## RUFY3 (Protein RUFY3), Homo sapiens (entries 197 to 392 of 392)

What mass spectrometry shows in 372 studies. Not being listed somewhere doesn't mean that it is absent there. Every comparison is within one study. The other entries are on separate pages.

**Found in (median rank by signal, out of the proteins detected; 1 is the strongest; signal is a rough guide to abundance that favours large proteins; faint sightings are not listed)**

MDA-MB-468 cells: rank 5500 of 11000 (1 study)
fibroblasts (Homo sapiens with human cytomegalovirus): rank 4300 of 6600 (1 study)
liver spheroids: rank 4100 of 5900 (1 study)
iPSC-derived midbrain progenitor cells: rank 4300 of 6700 (1 study)
Flp-In T-REx 293 cells: rank 4800 of 8300 (1 study)
HFFF-TERT fibroblasts (Homo sapiens with Human betaherpesvirus 5): rank 4500 of 7000 (2 studies, 4300 to 4600)
THP-1 macrophages: rank 4500 of 7100 (1 study)
SUM159PT cells: rank 4600 of 7200 (1 study)
microglia: rank 4600 of 7200 (1 study)
THP-1 macrophages (Homo sapiens with Vaccinia virus): rank 4600 of 7200 (1 study)
articular chondrocytes: rank 4600 of 7200 (1 study)
HEK293 Flp-In cells: rank 5000 of 8400 (1 study)
HT-29 cells: rank 5200 of 9100 (3 studies, 2900 to 5700)
Huh7 cells (Homo sapiens with MERS coronavirus): rank 4600 of 6900 (1 study)
endothelial colony forming cells: rank 5000 of 8300 (1 study)
cardiac endothelial cells: rank 5100 of 8400 (1 study)
A2780 cells: rank 4800 of 7600 (2 studies, 4600 to 5000)
Ewing sarcoma cells: rank 4800 of 7300 (1 study)
lung: rank 5600 of 9800 (2 studies, 5100 to 6000)
MDA-MB-231 cells: rank 5100 of 8200 (4 studies, 3700 to 6100)
induced pluripotent stem cells: rank 5000 of 7700 (5 studies, 2600 to 5500)
HCT116 cells: rank 5300 of 8700 (3 studies, 3600 to 5700)
lung endothelial cells: rank 5300 of 8500 (1 study)
iPSC-derived macrophages: rank 5500 of 9100 (1 study)
BT-549 cells: rank 4800 of 7000 (1 study)
T-REx-293 cells: rank 5500 of 8900 (1 study)
293T cells (Homo sapiens with Severe acute respiratory syndrome coronavirus 2): rank 5100 of 7600 (1 study)
breast: rank 5000 of 7300 (1 study)
QBI-293 cells: rank 4800 of 7000 (1 study)
22Rv1 cells: rank 5000 of 7300 (1 study)
293T cells: rank 5100 of 7600 (1 study)
1321N1 cells: rank 6100 of 11000 (1 study)
LS1034 cells: rank 5200 of 7900 (1 study)
OV231 cells: rank 5000 of 7200 (1 study)
kidney endothelial cells: rank 5500 of 8500 (1 study)
A549 cells: rank 5400 of 8000 (2 studies, 5300 to 5500)
MEL202 R625G-DEG cells: rank 5300 of 7900 (1 study)
PC-3 cells: rank 5700 of 9000 (1 study)
liver endothelial cells: rank 5500 of 8400 (1 study)
HMy2.C1R cells: rank 5300 of 7700 (1 study)
mobilized peripheral blood CD34+ cells: rank 5800 of 8300 (1 study)
aortic endothelial cells: rank 5900 of 8600 (1 study)
ovarian tumor: rank 6100 of 8900 (1 study)
HT-1080 cells: rank 6200 of 8900 (1 study)
lymphoma cell lines: rank 6300 of 9100 (1 study)
colorectal tumor: rank 6700 of 10000 (1 study)
NCI-H660 cells: rank 6600 of 9500 (1 study)

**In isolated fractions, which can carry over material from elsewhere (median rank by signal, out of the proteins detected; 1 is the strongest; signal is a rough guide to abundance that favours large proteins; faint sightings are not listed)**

brain white matter, myelin: rank 200 of 4600 (1 study)
brain, sarkosyl-insoluble fraction: rank 160 of 2500 (1 study)
fetal cortex cerebroids, soluble ECM fraction: rank 200 of 2800 (1 study)
cerebral cortex, synaptoneurosomes: rank 290 of 5400 (1 study)
cerebral cortex, insoluble fraction: rank 170 of 1200 (1 study)
iPSC-derived cortical neurons, insoluble fraction: rank 290 of 3200 (1 study)
iPSC-derived motor neurons, synaptosomes: rank 300 of 3300 (1 study)
frontal cortex, sarkosyl-insoluble fraction: rank 280 of 2100 (1 study)
fetal cortex cerebroids, insoluble extracellular matrix fraction: rank 300 of 2500 (1 study)
fetal cortex cerebroids, cellular CHAPS-soluble fraction: rank 350 of 2700 (1 study)
angular gyrus, sarkosyl-insoluble fraction: rank 600 of 7500 (1 study)
subventricular zone, extracellular matrix: rank 180 of 700 (1 study)
substantia nigra pars compacta, neuromelanin granules: rank 280 of 1200 (1 study)
spinal cord, synaptoneurosomes: rank 630 of 5500 (1 study)
frontal cortex, extracellular matrix: rank 260 of 900 (1 study)
cerebral cortex, synaptosomes: rank 250 of 840 (1 study)
substantia nigra, neuromelanin granules: rank 440 of 1800 (1 study)
retina, lysis buffer extract: rank 800 of 4400 (1 study)
hippocampus, lysis buffer extract: rank 830 of 4300 (1 study)
angular gyrus, Sarkosyl-soluble fraction: rank 870 of 4000 (1 study)
white matter, extracellular vesicles: rank 910 of 3500 (1 study)
neuroblastoma xenograft, plasma membrane: rank 1000 of 4300 (1 study)
hippocampus, RIPA buffer extract: rank 1200 of 4200 (1 study)
cerebral cortex, microvessels: rank 1500 of 6100 (1 study)
fibroblasts, cytosol: rank 1800 of 6100 (1 study)

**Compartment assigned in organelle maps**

cytosol: NCI-H727 cells, HEK293 cells, SGBS preadipocytes, iNeurons

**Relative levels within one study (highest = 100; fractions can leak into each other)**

HCC1419 cells 100, MDA-MB-157 cells 93, CAL-51 cells 74, HCC1143 cells 68, down to BT-20 cells 48
SUM185PE cells 100, MDA-MB-468 cells 54, MDA-MB-453 cells 53, HCC1599 cells 48, down to HCC2157 cells 43
cortical neurons 100, neural progenitor cells 5, induced pluripotent stem cells 1
embryoid bodies 100, foreskin fibroblasts 95, induced pluripotent stem cells 55
HT-29 cells 100, induced pluripotent stem cells 88, RKO cells 49
KG-1a cells 100, MM1 cells 75, SKM-1 cells 31, Kasumi-1 cells 30, down to SD-1 cells 10
KARPAS-45 cells 100, DND-41 cells 84, HPB-ALL cells 65, MHH-CALL-4 cells 65, down to COG-LL-356h cells 17
TT cells 100, COR-L24 cells 7, SU.86.86 cells 1, KYSE-270 cells 1
Jurkat cells 100, HEK293T cells 70, SK-N-AS cells 54, CAL-33 cells 30
Hep3B cells 100, Huh7 cells 52, HuH-6 cells 38, SNU-182 cells 32, down to SNU-387 cells 9
Hep3B cells 100, Huh7 cells 52, Huh-6 cells 38, SNU-182 cells 32, down to PH5CM-LTb1 cells 3
NBL-S cells 100, SH-SY5Y cells 49
fractions of neural stem cells: cytosol 100, whole 87, nucleus 34

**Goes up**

TGS1 knockdown vs control shRNA [human acute myeloid leukaemia cells]: 1.6x (n=3)
day 25 vs day 0 of differentiation [human cerebral organoids derived from stem cells]: 1.5x (n=4)
day 43 vs day 0 of differentiation [human cerebral organoids derived from stem cells]: 2.3x (n=4)
day 70 vs day 0 of differentiation [human cerebral organoids derived from stem cells]: 4.3x (n=4)
day 120 vs day 0 of differentiation [human cerebral organoids derived from stem cells]: 3.9x (n=4)
neurons vs neural progenitor cells [cortical neurons differentiated from human induced pluripotent stem cells vs neural progenitor cells differentiated from human induced pluripotent stem cells]: 20x (n=6)
cortical organoids (IDMA medium) vs undifferentiated iPSCs [10-week cortical organoids differentiated from human induced pluripotent stem cells vs human induced pluripotent stem cells (UCLiOO017-A-1 line)]: 13x (n=3)
cortical organoids (BrainPhys medium) vs undifferentiated iPSCs [10-week cortical organoids differentiated from human induced pluripotent stem cells vs human induced pluripotent stem cells (UCLiOO017-A-1 line)]: 11x (n=3)
14 days of differentiation (PBS) vs undifferentiated [human neural stem cells differentiated in culture for 14 days vs human neural stem cells in culture]: 4.7x (n=3)
30 days of differentiation vs undifferentiated stem cells [human neocortex-derived neuroepithelial stem cell cultures]: 3.7x (n=3)
60 days of differentiation vs undifferentiated stem cells [human neocortex-derived neuroepithelial stem cell cultures]: 3.2x (n=3)
90 days of differentiation vs undifferentiated stem cells [human neocortex-derived neuroepithelial stem cell cultures]: 7.2x (n=3)
120 days of differentiation vs undifferentiated stem cells [human neocortex-derived neuroepithelial stem cell cultures]: 2.6x (n=2)
embryoid bodies vs iPSCs [embryoid bodies differentiated from human hi12 iPSCs vs human hi12 induced pluripotent stem cells]: 1.8x (n=3)
embryoid body differentiation vs undifferentiated stem cells [embryoid bodies differentiated from human H9 embryonic stem cells vs human H9 embryonic stem cells]: 1.5x (n=3)
embryoid body differentiation vs undifferentiated stem cells [embryoid bodies differentiated from human HS980 embryonic stem cells vs human HS980 embryonic stem cells]: 1.5x (n=3)
5 µM FRB44 vs untreated [patient-derived GNS166 glioma stem cells cultured as adherent neural stem cell cultures]: 1.7x (n=4)
5 µM FRB56 vs untreated [patient-derived GNS166 glioma stem cells cultured as adherent neural stem cell cultures]: 1.6x (n=4)
COX6B1 knockout vs wild type [human HEK293 cells]: 1.7x (n=3)
chronic heat stress 39 °C for 4 days vs 37 °C, Hsp90β knockout [human HEK293T cells]: 1.7x (n=3)
DMAC1 knockout vs wild type [human HEK293T cells]: 1.6x (n=3)
HNF4A DNA-binding domain deletion vs wild type, at day 16 [immature hepatocytes (day 16 of differentiation) derived from human embryonic stem cells]: 1.7x (n=4)
elesclomol with CuCl2 vs vehicle (DMSO) [human HT-1080 fibrosarcoma cells]: 1.5x (n=3)
RSL3 vs vehicle (DMSO) [human HT-1080 fibrosarcoma cells]: 1.5x (n=3)
10 µM DUBTAC A1 (48 h) vs DMSO [human Huh7 cells]: 2.4x (n=3)
replicative senescent vs proliferative [NP-40-insoluble fraction of human IMR90 lung fibroblasts]: 1.6x (n=4)
replicative senescent vs proliferative, both ATP-supplemented [NP-40-insoluble fraction of human IMR90 lung fibroblasts]: 1.6x (n=4)
replicative senescent vs proliferative [NP-40-soluble fraction of human IMR90 lung fibroblasts]: 1.5x (n=4)
induced hepatocytes vs iPSCs, both control [induced hepatocytes differentiated from human iPSCs in culture vs human induced pluripotent stem cells]: quantified only in iHep control (n=5)
Ngn2-induced neurons (18 days) vs hiPSCs [human hiPSC-derived Ngn2-induced neurons vs human hiPSCs]: 43x (n=2)
differentiation time point 10 vs time point 1 [human iPSC-derived NGN2-induced glutamatergic neurons]: 5.9x (n=2)
day 4 vs day 0 of neuronal differentiation [H9 human embryonic stem cells differentiating into induced neurons by NGN2 induction]: 2x (n=2)
day 6 vs day 0 of neuronal differentiation [H9 human embryonic stem cells differentiating into induced neurons by NGN2 induction]: 5.7x (n=2)
day 8 vs day 0 of neuronal differentiation [H9 human embryonic stem cells differentiating into induced neurons by NGN2 induction]: 13x (n=2)
day 10 vs day 0 of neuronal differentiation [H9 human embryonic stem cells differentiating into induced neurons by NGN2 induction]: 19x (n=2)
day 12 vs day 0 of neuronal differentiation [H9 human embryonic stem cells differentiating into induced neurons by NGN2 induction]: 23x (n=2)
9 days of differentiation vs undifferentiated iPSCs [human iPSC-derived NGN2-induced glial-free excitatory neurons (igNeurons) differentiated from iPSCs]: 33x (n=3)
day 40 neurons vs undifferentiated iPSCs [human iPSC-derived NGN2-induced glial-free excitatory neurons (igNeurons) differentiated from iPSCs]: 36x (n=3)
day 7 of neuronal induction vs undifferentiated iPSCs [human iPSC-derived cells carrying doxycycline-inducible NGN2, cultured feeder-free]: 93x (n=3)
day 14 of neuronal induction vs undifferentiated iPSCs [human iPSC-derived cells carrying doxycycline-inducible NGN2, cultured feeder-free]: 84x (n=3)
day 17 of differentiation vs day 0 [human induced pluripotent stem cells differentiated into keratinocytes in culture]: 1.8x (n=5)
day 3 of neuronal differentiation vs undifferentiated iPSCs [human KOLF2.1J iPSCs differentiated into neurons in culture]: 9.3x (n=5)
day 7 of neuronal differentiation vs undifferentiated iPSCs [human KOLF2.1J iPSCs differentiated into neurons in culture]: 61x (n=5)
day 10 of neuronal differentiation vs undifferentiated iPSCs [human KOLF2.1J iPSCs differentiated into neurons in culture]: 97x (n=5)
day 14 of neuronal differentiation vs undifferentiated iPSCs [human KOLF2.1J iPSCs differentiated into neurons in culture]: 110x (n=5); this study has 2 more such comparisons
day 5 vs day 3 of doxycycline-induced NGN3 differentiation [human NGN3-inducible iPSC-derived neurons (NGN3m line) differentiated in culture]: 18x (n=3)
day 11 of differentiation vs day 0 iPSCs [human Ff-I01 iPSCs differentiated into hepatocyte-like cells in 2D culture]: 1.7x (n=3)
day 13 of differentiation vs day 0 iPSCs [human Ff-I01 iPSCs differentiated into hepatocyte-like cells in 2D culture]: 1.5x (n=3)
differentiation day 3 (72 h) vs proliferating myoblasts (day -1) [immortalized human KM155C25 skeletal muscle satellite cells]: 1.4x (n=3)
differentiation day 4 (96 h) vs proliferating myoblasts (day -1) [immortalized human KM155C25 skeletal muscle satellite cells]: 1.5x (n=3)
day 15 of differentiation vs day 0, wild type [human LUHMES cells differentiated towards neurons in culture]: 51x (n=3)
palbociclib (7 days) vs DMSO, in serum-containing medium [human MDA-MB-231 breast cancer cells]: 1.4x (n=2)
palbociclib (7 days) vs DMSO, serum-free medium for the last 24 h [human MDA-MB-231 breast cancer cells]: 1.4x (n=3)
differentiation time point 10 vs time point 1 [human iPSC-derived patterned motor neurons]: 13x (n=2)
day 10 vs day 1 of differentiation, with IGF1 [primary human myotubes differentiated in culture from skeletal muscle myoblasts in serum-free medium]: 1.9x (n=4)
neural progenitor cells vs pluripotent stem cells [neural progenitor cells differentiated from human induced pluripotent stem cells vs human induced pluripotent stem cells]: 13x (n=6)
3D neurosphere culture vs 2D monolayer culture [iPSC-derived neural stem cells from human donors]: 1.6x (n=5)
day 21 neural stem cells vs day 0 iPSCs [3D neural stem cell spheroids derived from human SBAD2 iPSCs by neural induction vs human SBAD2 induced pluripotent stem cells]: quantified only in D21 control (n=5)
ZNF217 knockout vs wild type [human RC-K8 lymphoma cell clones]: 1.9x (n=4)
day 3 vs day 0 of neuronal induction, 2D culture [human ReNcell neural stem cells differentiated into neurons]: 2.6x (n=2)
day 8 vs day 0 of neuronal induction, 2D culture [human ReNcell neural stem cells differentiated into neurons]: 4.1x (n=2)
day 18 vs day 0 of neuronal induction, 2D culture [human ReNcell neural stem cells differentiated into neurons]: 5.4x (n=2)
day 3 vs day 0 of neuronal induction, 3D culture [human ReNcell neural stem cells differentiated into neurons]: 1.6x (n=2); this study has 2 more such comparisons
retinoic acid (7 days) vs vehicle [human SH-SY5Y neuroblastoma cells]: 1.6x (n=3)
differentiated vs undifferentiated, wild type [human SH-SY5Y neuroblastoma cells]: 3.5x (n=3)
retinoic acid then retinoic acid plus TPA in 10% FBS for 6 days vs undifferentiated [human SH-SY5Y neuroblastoma cells]: 1.5x (n=3)
retinoic acid in 3% FBS for 6 days vs undifferentiated [human SH-SY5Y neuroblastoma cells]: 1.5x (n=3)
retinoic acid then retinoic acid plus TPA in 3% FBS for 6 days vs undifferentiated [human SH-SY5Y neuroblastoma cells]: 1.9x (n=3)
differentiation for 10 days vs undifferentiated, wild type [human SH-SY5Y neuroblastoma cells]: 1.9x (n=3)
8 days vs 0 min of differentiation [human pluripotent stem cells differentiating into cerebral organoids]: 2.2x (n=4)
CPSF6 knockdown vs non-silencing control, both at 37 °C [human U-2 OS osteosarcoma cells]: 1.5x (n=4)

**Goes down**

c9+FTLD-TDP vs healthy control [brain tissue from human donors]: 2x (n=10)
schizophrenia patient-derived vs healthy control-derived [cerebral organoids (35-40 days in vitro) differentiated from human induced pluripotent stem cells]: 1.5x (n=8)
invasive carcinoma vs FOXJ1-negative epithelium [laser-microdissected epithelial cells from human fallopian tube lesions and high-grade serous carcinoma]: 1.9x (n=6)
hypoxia (1% O2, 1 week) vs normoxia (21% O2) [human HEK293 wild-type cells]: 1.6x (n=3)
JC polyomavirus infection (day 14) vs mock infection [small extracellular vesicles from the supernatant of human iPSC-derived astrocytes]: 2x (n=4)
JC polyomavirus infection (day 21) vs mock infection [small extracellular vesicles from the supernatant of human iPSC-derived astrocytes]: 2x (n=4)
JC polyomavirus infection (day 28) vs mock infection [small extracellular vesicles from the supernatant of human iPSC-derived astrocytes]: 2.2x (n=4)
passage 0 vs day 17 of differentiation [human induced pluripotent stem cells differentiated into keratinocytes in culture]: 1.9x (n=5)
day 7 of differentiation vs day 0 iPSCs [human Ff-I01 iPSCs differentiated into hepatocyte-like cells in 2D culture]: 1.5x (n=3)
ATP6V1E1 knockdown vs non-targeting control [lysosomes isolated by Lyso-IP from human K562 CRISPRi cells (total lysosomal extract)]: 2x (n=3)
CAF-induced MDSC vs immature dendritic cells [monocyte-derived myeloid cells from healthy human blood donors]: 2.2x (n=3)
DOT1L inhibitor vs DMSO [human OCI-Ly8 diffuse large B cell lymphoma cells]: 1.6x (n=4)
DOT1L inhibitor plus EZH2 inhibitor vs DMSO [human OCI-Ly8 diffuse large B cell lymphoma cells]: 1.6x (n=4)
day 59 duct-like organoids vs day 13 pancreatic progenitors [pancreatic cells differentiated in vitro from human embryonic stem cell line HUES8]: 1.4x (n=3)
48 h after enzymatic dissociation vs undissociated monolayer [human induced pluripotent stem cell-derived retinal pigment epithelium monolayers]: 1.3x (n=3)
palbociclib alone (enlarged) vs palbociclib plus Torin1 for 6 days [human RPE1 cells arrested in G1 with palbociclib]: 1.8x (n=3)
etoposide-resistant WERI-ETOR vs parental WERI-RB1 [human WERI-RB1 retinoblastoma cells]: 2.3x (n=5)

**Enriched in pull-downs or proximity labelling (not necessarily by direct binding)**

K57A-Rlig1 pull-down vs bead control, unstressed cells [pull-downs with recombinant K57A-Rlig1 from lysates of human HEK293 Rlig1-knockout cells vs pull-downs with beads alone from lysates of human HEK293 Rlig1-knockout cells]: quantified only in K57A-Rlig1 (n=3)
TurboID-TMEM192 vs cytosolic TurboID-NES, both after starvation and replenishment [streptavidin pull-downs of biotinylated proteins from human Flp-In T-REx 293 cells expressing TurboID fusions]: quantified only in TMEM192 replenished (n=3)
lysosomal APEX2 (LAMP1) vs cytosolic APEX2 (NES) [streptavidin pull-downs of APEX2-biotinylated proteins from human HEK293T cells]: 2.7x (n=3)
mouse anti-ITM2B pull-down vs mouse IgG control [anti-ITM2B immunoprecipitates from post-mortem human retina]: 8.2x (n=3, technical repeats)

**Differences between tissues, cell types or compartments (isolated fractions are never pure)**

density fraction 4 (endo-lysosomal-enriched EVs) vs fraction 1 (plasma membrane-enriched EVs) [extracellular vesicles isolated by density gradient from postmortem brain tissue of individuals with Alzheimer's disease]: 3.2x higher (n=8)
density fraction 8 vs fraction 1 [extracellular vesicles isolated by density gradient from postmortem brain tissue of individuals with Alzheimer's disease]: 3.4x higher (n=5)
isolated cerebral vessels vs bulk cortical tissue [cortical brain tissue of healthy adult humans]: 5.2x lower (n=4)
cortical plate vs ventricular zone [microdissected layers of human developing neocortex]: 8.2x higher (n=4, technical repeats)
fibroblasts vs iPSCs [Homo sapiens]: 1.6x higher (n=3)
foreskin fibroblasts vs H9 embryonic stem cells [Homo sapiens]: 1.3x higher (n=3)
foreskin fibroblasts vs HS980 embryonic stem cells [Homo sapiens]: 1.7x higher (n=3)
nuclear fraction vs cytoplasmic fraction [Homo sapiens HEK293F cells]: 2.8x lower (n=4)
neurites vs somata, wild-type ZNF804A [Homo sapiens iPSC-derived cortical neurons]: 1.6x higher (n=5)
nucleus vs whole cell input [human neural stem cells]: 2.5x lower (n=4)
nucleus vs cytosol [human neural stem cells]: 3x lower (n=4)
hSYN1::dTomato+ neurons vs SOX2::EGFP+ progenitors at day 40 [Homo sapiens]: 2.4x higher (n=3)
hSYN1::dTomato+ neurons vs SOX2::EGFP+ progenitors at day 60 [Homo sapiens]: 2.1x higher (n=3)
hSYN1::dTomato+ neurons vs SOX2::EGFP+ progenitors at day 90 [Homo sapiens]: 1.7x higher (n=3)
hSYN1::dTomato+ neurons vs SOX2::EGFP+ progenitors at day 120 [Homo sapiens]: 1.5x higher (n=3)
islets vs exocrine tissue, non-pregnant [Homo sapiens]: 2.6x higher (n=6)
RKO cells vs iPSCs [Homo sapiens]: 1.8x lower (n=3)
white matter vs cortex in control brain [laser-microdissected formalin-fixed post-mortem human brain tissue]: 1.7x higher (n=3)